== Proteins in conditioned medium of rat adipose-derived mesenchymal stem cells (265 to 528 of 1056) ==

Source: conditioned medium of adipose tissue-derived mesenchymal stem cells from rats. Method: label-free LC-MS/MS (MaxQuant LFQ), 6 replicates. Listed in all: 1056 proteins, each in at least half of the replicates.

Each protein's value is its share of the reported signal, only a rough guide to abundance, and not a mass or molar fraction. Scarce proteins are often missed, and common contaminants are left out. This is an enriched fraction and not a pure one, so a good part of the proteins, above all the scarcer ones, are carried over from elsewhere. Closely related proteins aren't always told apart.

gene_or_accession,protein_id,protein,abundance (%)
Cfl1,P45592,Cofilin-1,0.037
XP_006241458.1,XP_006241458.1,N-acetylglucosamine-6-sulfatase isoform X1,0.037
Hnrnpa1,P04256,Heterogeneous nuclear ribonucleoprotein A1,0.037
Glrx3,Q9JLZ1,Glutaredoxin-3,0.037
NP_001162609.1,NP_001162609.1,thrombospondin-2 precursor,0.037
Prdx4,Q9Z0V5,Peroxiredoxin-4,0.037
XP_006247967.1,XP_006247967.1,lysosomal alpha-glucosidase isoform X1,0.037
Rack1,P63245,Small ribosomal subunit protein RACK1,0.036
XP_006221574.1,XP_006221574.1,pappalysin-2,0.036
NP_001004215.1,NP_001004215.1,peptidyl-prolyl cis-trans isomerase C precursor,0.036
Kpnb1,P52296,Importin subunit beta-1,0.036
Got1,P13221,"Aspartate aminotransferase, cytoplasmic",0.035
NP_001128443.1,NP_001128443.1,epididymis-specific alpha-mannosidase precursor,0.034
Psma3,P18422,Proteasome subunit alpha type-3,0.034
XP_008767149.1,XP_008767149.1,ubiquitin-conjugating enzyme E2 L3,0.034
Rpl10a,P62907,Large ribosomal subunit protein uL1,0.034
Sh3bgrl3,B2RZ27,SH3 domain-binding glutamic acid-rich-like protein 3,0.034
Psmb3,P40112,Proteasome subunit beta type-3,0.034
Tgfb2,Q07257,Transforming growth factor beta-2 proprotein,0.033
Hexb,Q6AXR4,Beta-hexosaminidase subunit beta,0.033
NP_112348.2,NP_112348.2,vitamin K-dependent protein S precursor,0.033
NP_536320.1,NP_536320.1,puromycin-sensitive aminopeptidase precursor,0.032
Ddah1,O08557,"N(G),N(G)-dimethylarginine dimethylaminohydrolase 1",0.032
Igfbp6,P35572,Insulin-like growth factor-binding protein 6,0.032
NP_001029282.1,NP_001029282.1,cathepsin F precursor,0.032
Sod3,Q08420,Extracellular superoxide dismutase [Cu-Zn],0.031
Ptgfrn,Q62786,Prostaglandin F2 receptor negative regulator,0.031
Ppt1,P45479,Palmitoyl-protein thioesterase 1,0.031
Mgp,P08494,Matrix Gla protein,0.031
Prss23,Q6AY61,Serine protease 23,0.031
Cotl1,B0BNA5,Coactosin-like protein,0.031
Dpysl3,Q62952,Dihydropyrimidinase-related protein 3,0.031
Got2,P00507,"Aspartate aminotransferase, mitochondrial",0.031
NP_001093117.1,NP_001093117.1,costars family protein ABRACL,0.03
XP_003750096.1,XP_003750096.1,14-3-3 protein sigma,0.03
Sars1,Q6P799,"Serine--tRNA ligase, cytoplasmic",0.03
XP_008758436.1,XP_008758436.1,neuroblast differentiation-associated protein AHNAK isoform X1,0.03
Naga,Q66H12,Alpha-N-acetylgalactosaminidase,0.03
Ldlr,P35952,Low-density lipoprotein receptor,0.03
Itgbl1,Q5PQQ8,Integrin beta-like protein 1,0.029
Lxn,Q64361,Latexin,0.029
Eno2,P07323,Gamma-enolase,0.029
Rpsa,P38983,Small ribosomal subunit protein uS2,0.029
Septin11,B3GNI6,Septin-11,0.028
Spp1,P08721,Osteopontin,0.028
XP_006231261.1,XP_006231261.1,very low-density lipoprotein receptor isoform X2,0.028
NP_001102797.1,NP_001102797.1,coronin-1C,0.028
Dpp3,O55096,Dipeptidyl peptidase 3,0.028
Tgfb3,Q07258,Transforming growth factor beta-3 proprotein,0.027
Tpm1,P04692,Tropomyosin alpha-1 chain,0.027
Cycs,P62898,"Cytochrome c, somatic",0.027
NP_476441.2,NP_476441.2,growth arrest-specific protein 6 precursor,0.027
Ap2b1,P62944,AP-2 complex subunit beta,0.027
Fdps,P05369,Farnesyl pyrophosphate synthase,0.027
Cap1,Q08163,Adenylyl cyclase-associated protein 1,0.026
Ckb,P07335,Creatine kinase B-type,0.026
Ddt,P80254,D-dopachrome decarboxylase,0.026
Enpp1,Q924C3,Ectonucleotide pyrophosphatase/phosphodiesterase family member 1,0.026
Fuca1,P17164,Tissue alpha-L-fucosidase,0.026
Mrc2,Q4TU93,C-type mannose receptor 2,0.025
XP_006242696.1,XP_006242696.1,glucosidase 2 subunit beta isoform X2,0.025
Lta4h,P30349,Leukotriene A-4 hydrolase,0.025
Gask1b,Q6P7B4,Golgi-associated kinase 1B,0.025
Glod4,Q5I0D1,Glyoxalase domain-containing protein 4,0.025
Capzb,Q5XI32,F-actin-capping protein subunit beta,0.025
Vcam1,P29534,Vascular cell adhesion protein 1,0.025
Idh1,P41562,Isocitrate dehydrogenase [NADP] cytoplasmic,0.025
Actr2,Q5M7U6,Actin-related protein 2,0.025
Gsn,Q68FP1,Gelsolin,0.025
Fhl1,Q9WUH4,Four and a half LIM domains protein 1,0.025
XP_008758591.1,XP_008758591.1,myoferlin isoform X3,0.024
Septin9,Q9QZR6,Septin-9,0.024
Mif,P30904,Macrophage migration inhibitory factor,0.024
Impa1,P97697,Inositol monophosphatase 1,0.024
Gss,P46413,Glutathione synthetase,0.023
Rcn3,I6L9G5,Reticulocalbin-3,0.023
Sod1,P07632,Superoxide dismutase [Cu-Zn],0.023
NP_955436.1,NP_955436.1,lysosomal alpha-mannosidase precursor,0.023
Inhba,P18331,Inhibin beta A chain,0.023
Prdx5,Q9R063,"Peroxiredoxin-5, mitochondrial",0.023
Ak2,P29410,"Adenylate kinase 2, mitochondrial",0.022
NP_076471.3,NP_076471.3,macrophage colony-stimulating factor 1 precursor,0.022
Eml2,Q6P6T4,Echinoderm microtubule-associated protein-like 2,0.022
Arpc1b,O88656,Actin-related protein 2/3 complex subunit 1B,0.022
Cand1,P97536,Cullin-associated NEDD8-dissociated protein 1,0.022
XP_006252938.1,XP_006252938.1,coatomer subunit epsilon isoform X1,0.022
Txnl1,Q920J4,Thioredoxin-like protein 1,0.022
NP_113817.1,NP_113817.1,proteasome subunit beta type-4,0.022
NP_001008318.1,NP_001008318.1,endoplasmic reticulum resident protein 44 precursor,0.022
NP_775159.1,NP_775159.1,aldose reductase-related protein 2,0.021
NP_741992.2,NP_741992.2,DNA damage-binding protein 1,0.021
Cnn3,P37397,Calponin-3,0.021
S100a10,P05943,Protein S100-A10,0.021
Park7,O88767,Parkinson disease protein 7 homolog,0.021
Des,P48675,Desmin,0.021
Nit1,Q7TQ94,Deaminated glutathione amidase,0.021
Ube2n,Q9EQX9,Ubiquitin-conjugating enzyme E2 N,0.021
NP_001102874.1,NP_001102874.1,ras suppressor protein 1,0.021
C1s,Q6P6T1,Complement C1s subcomponent,0.021
Myh10,Q9JLT0,Myosin-10,0.02
Rbp1,P02696,Retinol-binding protein 1,0.02
XP_230637.6,XP_230637.6,ribosome-binding protein 1 isoform X4,0.02
XP_008774304.1,XP_008774304.1,podocan isoform X1,0.02
P4ha1,P54001,Prolyl 4-hydroxylase subunit alpha-1,0.02
XP_006245228.1,XP_006245228.1,actin-related protein 2/3 complex subunit 2 isoform X1,0.02
Capn2,Q07009,Calpain-2 catalytic subunit,0.02
Bcat1,P54690,"Branched-chain-amino-acid aminotransferase, cytosolic",0.02
NP_001020585.1,NP_001020585.1,"histidine--tRNA ligase, cytoplasmic",0.02
Gars1,Q5I0G4,Glycine--tRNA ligase,0.019
XP_006250488.1,XP_006250488.1,bifunctional glutamate/proline--tRNA ligase isoform X2,0.019
Ccl2,P14844,C-C motif chemokine 2,0.019
Cstb,P01041,Cystatin-B,0.019
Map4,Q5M7W5,Microtubule-associated protein 4,0.019
XP_006248299.1,XP_006248299.1,protein TFG isoform X2,0.019
S100a4,P05942,Protein S100-A4,0.019
NP_446213.1,NP_446213.1,zyxin,0.019
Dcn,Q01129,Decorin,0.019
XP_002727861.2,XP_002727861.2,alpha-N-acetylglucosaminidase,0.019
Lima1,F1LR10,LIM domain and actin-binding protein 1,0.019
Rpl12,P23358,Large ribosomal subunit protein uL11,0.019
NP_001128012.1,NP_001128012.1,coatomer subunit alpha,0.019
Ldhb,P42123,L-lactate dehydrogenase B chain,0.019
XP_008762885.1,XP_008762885.1,protein transport protein Sec23A isoform X1,0.019
Septin2,Q91Y81,Septin-2,0.018
Dstn,Q7M0E3,Destrin,0.018
Cct5,Q68FQ0,T-complex protein 1 subunit epsilon,0.018
XP_006234638.2,XP_006234638.2,exostosin-2 isoform X1,0.018
Cct3,Q6P502,T-complex protein 1 subunit gamma,0.018
NP_001099188.2,NP_001099188.2,vacuolar protein sorting-associated protein 35,0.018
NP_114007.1,NP_114007.1,protocadherin Fat 1 precursor,0.018
NP_001101336.1,NP_001101336.1,lysyl oxidase homolog 3 precursor,0.018
NP_001099367.2,NP_001099367.2,T-complex protein 1 subunit theta,0.018
Psmb7,Q9JHW0,Proteasome subunit beta type-7,0.017
XP_006241100.1,XP_006241100.1,calponin-2 isoform X2,0.017
NP_001005889.2,NP_001005889.2,radixin,0.017
Pitpna,P16446,Phosphatidylinositol transfer protein alpha isoform,0.017
XP_008765954.1,XP_008765954.1,heterogeneous nuclear ribonucleoprotein A/B isoform X2,0.017
Eef1d,Q68FR9,Elongation factor 1-delta,0.017
NP_001100048.1,NP_001100048.1,semaphorin-3C precursor,0.017
Eif2s3/Eif2s3y,P81795,"Eukaryotic translation initiation factor 2 subunit 3, X-linked",0.017
Cltb,P08082,Clathrin light chain B,0.017
NP_001100180.1,NP_001100180.1,,0.017
NP_955404.1,NP_955404.1,eukaryotic initiation factor 4A-I,0.016
Septin7,Q9WVC0,Septin-7,0.016
Copb2,O35142,Coatomer subunit beta',0.016
Clic1,Q6MG61,Chloride intracellular channel protein 1,0.016
Taldo1,Q9EQS0,Transaldolase,0.016
Thop1,P24155,Thimet oligopeptidase,0.016
NP_037219.1,NP_037219.1,CD81 antigen,0.016
Cnn1,Q08290,Calponin-1,0.016
Hmgb1,P63159,High mobility group protein B1,0.016
Gclc,P19468,Glutamate--cysteine ligase catalytic subunit,0.016
NP_001101892.1,NP_001101892.1,plexin domain-containing protein 2 precursor,0.016
Capza1,B2GUZ5,F-actin-capping protein subunit alpha-1,0.016
NP_001099706.1,NP_001099706.1,flavin reductase (NADPH),0.016
Ctsh,P00786,Pro-cathepsin H,0.015
Uggt1,Q9JLA3,UDP-glucose:glycoprotein glucosyltransferase 1,0.015
NP_476481.1,NP_476481.1,serine/threonine-protein phosphatase 2A 65 kDa regulatory subunit A alpha isoform,0.015
XP_008758232.1,XP_008758232.1,AP-2 complex subunit alpha-2 isoform X1,0.015
Metrnl,Q5RJL6,Meteorin-like protein,0.015
Prelp,Q9EQP5,Prolargin,0.015
Lamp1,P14562,Lysosome-associated membrane glycoprotein 1,0.015
NP_001124012.1,NP_001124012.1,exostosin-1,0.015
Rad23b,Q4KMA2,UV excision repair protein RAD23 homolog B,0.015
St13,P50503,Hsc70-interacting protein,0.015
Vcan,Q9ERB4,Versican core protein,0.015
Cct2,Q5XIM9,T-complex protein 1 subunit beta,0.015
Atic,O35567,Bifunctional purine biosynthesis protein ATIC,0.015
NP_058729.2,NP_058729.2,phosphoglucomutase-1,0.015
Otub1,B2RYG6,Ubiquitin thioesterase OTUB1,0.015
Ctbs,Q01460,Di-N-acetylchitobiase,0.015
Scrn1,Q6AY84,Secernin-1,0.014
Cryab,P23928,Alpha-crystallin B chain,0.014
Myl12b,P18666,Myosin regulatory light chain 12B,0.014
XP_006254460.1,XP_006254460.1,ubiquitin carboxyl-terminal hydrolase 14 isoform X2,0.014
Fstl3,Q99PW7,Follistatin-related protein 3,0.014
XP_006251823.1,XP_006251823.1,fermitin family homolog 2 isoform X6,0.014
Ada,Q920P6,Adenosine deaminase,0.014
Ube2d3/Ube2d2,P61078,Ubiquitin-conjugating enzyme E2 D3,0.014
XP_008774970.1,XP_008774970.1,"neogenin, partial",0.014
Btd,Q5FVF9,Biotinidase,0.014
NP_001100085.2,NP_001100085.2,actin-related protein 2/3 complex subunit 4,0.013
Mtpn,P62775,Myotrophin,0.013
NP_036888.1,NP_036888.1,cation-independent mannose-6-phosphate receptor precursor,0.013
Skp1,Q6PEC4,S-phase kinase-associated protein 1,0.013
Pcsk5,P41413,Proprotein convertase subtilisin/kexin type 5,0.013
NP_068530.1,NP_068530.1,translin,0.013
Atp6ap1,O54715,V-type proton ATPase subunit S1,0.013
Prmt1,Q63009,Protein arginine N-methyltransferase 1,0.013
NP_001019914.1,NP_001019914.1,UTP--glucose-1-phosphate uridylyltransferase,0.013
XP_008763862.1,XP_008763862.1,LOW QUALITY PROTEIN: epiplakin isoform X2,0.013
Itgb1,P49134,Integrin beta-1,0.013
Grn,P23785,Progranulin,0.013
NP_001162015.1,NP_001162015.1,phospholipid transfer protein precursor,0.013
Ctsz,Q9R1T3,Cathepsin Z,0.013
XP_006237400.1,XP_006237400.1,ubiquitin carboxyl-terminal hydrolase 5 isoform X1,0.013
Nrp2,O35276,Neuropilin-2,0.013
NP_001185509.1,NP_001185509.1,nascent polypeptide-associated complex subunit alpha isoform 2,0.013
NP_058841.1,NP_058841.1,mast cell protease 1 precursor,0.013
Pabpc1,Q9EPH8,Polyadenylate-binding protein 1,0.012
Nap1l1,Q9Z2G8,Nucleosome assembly protein 1-like 1,0.012
Tgm2,Q9WVJ6,Protein-glutamine gamma-glutamyltransferase 2,0.012
Uba52,P62986,Ubiquitin-ribosomal protein eL40 fusion protein,0.012
NP_001030105.2,NP_001030105.2,arylsulfatase A precursor,0.012
NP_113897.2,NP_113897.2,40S ribosomal protein S12,0.012
Caprin1,Q5M9G3,Caprin-1,0.012
Fth1,P19132,Ferritin heavy chain,0.012
Rcn2,Q62703,Reticulocalbin-2,0.012
Erap1,Q9JJ22,Endoplasmic reticulum aminopeptidase 1,0.012
NP_001258019.1,NP_001258019.1,myristoylated alanine-rich C-kinase substrate,0.012
Mapre1,Q66HR2,Microtubule-associated protein RP/EB family member 1,0.012
Ddx39b/Ddx39a,Q63413,Spliceosome RNA helicase Ddx39b,0.012
Copg1,Q4AEF8,Coatomer subunit gamma-1,0.012
Agrn,P25304,Agrin,0.012
Nutf2,P61972,Nuclear transport factor 2,0.012
Cdc37,Q63692,Hsp90 co-chaperone Cdc37,0.012
Rbm3,Q925G0,RNA-binding protein 3,0.012
Psph,Q5M819,Phosphoserine phosphatase,0.012
Tcp1,P28480,T-complex protein 1 subunit alpha,0.012
NP_001098103.1,NP_001098103.1,semaphorin-3D,0.012
Ptma,P06302,Prothymosin alpha,0.012
Galns,Q32KJ6,N-acetylgalactosamine-6-sulfatase,0.012
XP_006255121.1,XP_006255121.1,cadherin-11 isoform X1,0.011
NP_001099536.1,NP_001099536.1,6-phosphogluconolactonase,0.011
Snd1,Q66X93,Staphylococcal nuclease domain-containing protein 1,0.011
Pdcd6ip,Q9QZA2,Programmed cell death 6-interacting protein,0.011
NP_001102047.1,NP_001102047.1,serine/threonine-protein phosphatase 2A activator,0.011
Rps3,P62909,Small ribosomal subunit protein uS3,0.011
Hnrnpk,P61980,Heterogeneous nuclear ribonucleoprotein K,0.011
Cmpk1,Q4KM73,UMP-CMP kinase,0.011
Niban2,B4F7E8,Protein Niban 2,0.011
Gmfb,Q63228,Glia maturation factor beta,0.011
Apeh,P13676,Acylamino-acid-releasing enzyme,0.011
Dcbld2,Q91ZV2,"Discoidin, CUB and LCCL domain-containing protein 2",0.011
Acat2,Q5XI22,"Acetyl-CoA acetyltransferase, cytosolic",0.011
XP_006244721.2,XP_006244721.2,glutathione S-transferase alpha-3 isoform X2,0.011
Lgals3,P08699,Galectin-3,0.011
Fkbp9,Q66H94,Peptidyl-prolyl cis-trans isomerase FKBP9,0.011
Ifi30,Q499T2,Gamma-interferon-inducible lysosomal thiol reductase,0.011
Rab11b/Rab11a,O35509,Ras-related protein Rab-11B,0.011
XP_008758543.1,XP_008758543.1,lysosomal acid lipase/cholesteryl ester hydrolase isoform X1,0.01
Hdgf,Q8VHK7,Hepatoma-derived growth factor,0.01
Aars1,P50475,"Alanine--tRNA ligase, cytoplasmic",0.01
Ran/Rasl2-9,P62828,GTP-binding nuclear protein Ran,0.01
Rars1,P40329,"Arginine--tRNA ligase, cytoplasmic",0.01
Prss35,Q5R212,Inactive serine protease 35,0.01
Atrn,Q99J86,Attractin,0.01
Atox1,Q9WUC4,Copper transport protein ATOX1,0.01
NP_001071053.1,NP_001071053.1,protein canopy homolog 2 precursor,0.01
Pepd,Q5I0D7,Xaa-Pro dipeptidase,0.0099
XP_008774006.1,XP_008774006.1,poly(rC)-binding protein 1 isoform X1,0.0098
Twf1,Q5RJR2,Twinfilin-1,0.0097
Lox,P16636,Protein-lysine 6-oxidase,0.0097
NP_001128467.1,NP_001128467.1,glucosamine-6-phosphate isomerase 1,0.0097
Txndc12,Q498E0,Thioredoxin domain-containing protein 12,0.0095
Cbr1,P47727,Carbonyl reductase [NADPH] 1,0.0095
Tuba1b/Tuba4a,Q6P9V9,Tubulin alpha-1B chain,0.0094
Manba,Q4FZV0,Beta-mannosidase,0.0093
XP_008773370.1,XP_008773370.1,NHL repeat-containing protein 3,0.0093
Pdlim7,Q9Z1Z9,PDZ and LIM domain protein 7,0.0092
XP_006222602.1,XP_006222602.1,LOW QUALITY PROTEIN: transcriptional activator protein Pur-alpha,0.0092
NP_001153700.1,NP_001153700.1,disintegrin and metalloproteinase domain-containing protein 19 precursor,0.0091
NP_001099311.1,NP_001099311.1,polymerase I and transcript release factor,0.009
Olr1,O70156,Oxidized low-density lipoprotein receptor 1,0.009